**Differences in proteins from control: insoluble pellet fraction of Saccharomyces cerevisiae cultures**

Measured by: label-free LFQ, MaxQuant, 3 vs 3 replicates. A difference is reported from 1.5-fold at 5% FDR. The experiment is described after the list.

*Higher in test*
BTN2 (Protein BTN2): 1100-fold, 3/3 agree; SSA4 (Heat shock protein SSA4): 45-fold, 3/3 agree; HSP12 (12 kDa heat shock protein): 17-fold, 3/3 agree; HSP26 (Heat shock protein 26): 16-fold, 3/3 agree; GRE3 (NADPH-dependent aldose reductase GRE3): 15-fold, 3/3 agree; ARO10 (Transaminated amino acid decarboxylase): 9-fold, 3/3 agree; SGT2 (Small glutamine-rich tetratricopeptide repeat-containing protein 2): 8.9-fold, 3/3 agree; SSE2 (Heat shock protein homolog SSE2): 8.8-fold, 3/3 agree; HSP42 (Heat shock protein 42): 8-fold, 3/3 agree; RRP43 (Exosome complex component RRP43): 7.7-fold, 3/3 agree; HSP78 (Heat shock protein 78, mitochondrial): 7-fold, 3/3 agree.
HSP104 (Heat shock protein 104): 6.7-fold, 3/3 agree; BDH1 ((R,R)-butanediol dehydrogenase): 6.2-fold, 3/3 agree; ALD3 (Aldehyde dehydrogenase [NAD(P)+] 2): 5.7-fold, 3/3 agree; RPL28 (Large ribosomal subunit protein uL15): 5.3-fold, 3/3 agree; AIM17 (Probable oxidoreductase AIM17): 5.2-fold, 3/3 agree; NTH1 (Cytosolic neutral trehalase): 5-fold, 3/3 agree; RPL27B/RPL27A (Large ribosomal subunit protein eL27B): 4.6-fold, 3/3 agree; TSL1 (Trehalose synthase complex regulatory subunit TSL1): 4.4-fold, 3/3 agree.

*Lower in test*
MBP1 (Transcription factor MBP1): 7.2-fold, 2/2 agree; DLD1 (D-lactate dehydrogenase [cytochrome] 1, mitochondrial): 5.5-fold, 3/3 agree; FET4 (Low-affinity Fe(2+) transport protein): 4.9-fold, 3/3 agree; ALR1 (Magnesium transporter ALR1): 4.7-fold, 3/3 agree; GTT1 (Glutathione S-transferase 1): 4.6-fold, 3/3 agree.

The two groups: 42 °C for 30 min vs 25 °C. Yeast cultures growing at 25 °C were shifted to 42 °C for 30 minutes. The insoluble pellet from their lysates was compared with that of unstressed cells. At this temperature misfolded proteins begin to aggregate, and chaperones and sequestering factors accumulate with them.

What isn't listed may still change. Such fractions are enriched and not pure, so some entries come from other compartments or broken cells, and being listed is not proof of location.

The pellet gains BTN2, the small heat shock proteins HSP26 and HSP42, HSP12, the Hsp70 SSA4, the HSP110 SSE2 and the disaggregases HSP104 and HSP78. Trehalose metabolism proteins NTH1 and TSL1 are also higher. Part of these gains likely reflects strong induction of these proteins rather than aggregation alone.